**PA4461 Lipopolysaccharide export system ATP-binding protein LptB, Pseudomonas aeruginosa**

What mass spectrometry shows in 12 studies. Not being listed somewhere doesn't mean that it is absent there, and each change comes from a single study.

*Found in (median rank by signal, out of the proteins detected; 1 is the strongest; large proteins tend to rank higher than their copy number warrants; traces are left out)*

- cultured cells (Pseudomonas aeruginosa with Pseudomonas phage WCHPA-P1)  no. 300 of 3400 (1 study)
- cultured cells (Pseudomonas aeruginosa with Pseudomonas phage phiKZ)  no. 600 of 3000 (2 studies, 530 to 680)
- cultured cells  no. 650 of 2800 (9 studies, middle half 590 to 1200)
- intracellular in epithelial cells (Pseudomonas aeruginosa with Homo sapiens)  no. 880 of 4200 (1 study)

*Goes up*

- Pseudomonas aeruginosa clinical isolate LESB58 grown in cation-adjusted Mueller-Hinton broth; carbenicillin (4 h) vs untreated 4 h control: 2.5-fold (n=4)
- Pseudomonas aeruginosa cultured in LB medium to early stationary phase; oxaborole-resistant mutant 7 vs wild type: 1.5-fold (n=4)
- Pseudomonas aeruginosa cultured in LB medium to early stationary phase; oxaborole-resistant mutant 10 vs wild type: 1.8-fold (n=4)
- Pseudomonas aeruginosa cultured in LB medium to early stationary phase; oxaborole-resistant mutant 11 vs wild type: 1.8-fold (n=4)

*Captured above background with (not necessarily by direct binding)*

- probe-labelled, biotin-enriched proteins from Pseudomonas aeruginosa PAO1 cells; heme probe IW39 vs DMSO, cells grown in minimal medium: 2.2-fold (n=4)